At3g23450 – Uncharacterized protein At3g23450, Arabidopsis thaliana

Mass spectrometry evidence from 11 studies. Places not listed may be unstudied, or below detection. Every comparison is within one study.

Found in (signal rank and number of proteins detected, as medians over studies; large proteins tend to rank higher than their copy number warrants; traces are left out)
embryo	#410 of 1900 (1 study)
seedling	#1200 of 4000 (5 studies, 340 to 3100)
whole plant	#3200 of 5600 (2 studies, 1900 to 4500)

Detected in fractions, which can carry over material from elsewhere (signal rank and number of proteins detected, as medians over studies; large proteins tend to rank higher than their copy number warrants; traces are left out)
leaf apoplast, apoplastic fluid	#63 of 1800 (1 study)
rosette, apoplast	#56 of 820 (1 study)
leaf apoplast, apoplastic fluid (Arabidopsis thaliana with Albugo laibachii)	#170 of 2000 (1 study)
leaf apoplast, apoplastic fluid (Arabidopsis thaliana with Albugo candida)	#180 of 2000 (1 study)
leaf, cell wall	#670 of 2300 (1 study)

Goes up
gun1-101 clpc1 double mutant (20 days) vs wild type (11 days) [seedlings of Arabidopsis thaliana Col-0]: 2.6-fold (n=3)

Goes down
cold acclimation vs non-acclimated [apoplastic cell wall-associated proteins extracted with CaCl2 from rosettes of Arabidopsis thaliana accession Col-0]: 1.5-fold (n=4)
nitrogen starvation vs control with nitrogen, in atg5 knockout [Arabidopsis thaliana plants]: quantified only in atg5 control (n=4)
nitrogen starvation vs control with nitrogen, in atg7 knockout [Arabidopsis thaliana plants]: quantified only in atg7 control (n=4)
nitrogen starvation vs control with nitrogen, in atg8 nine-gene mutant [Arabidopsis thaliana plants]: quantified only in atg8 control (n=4)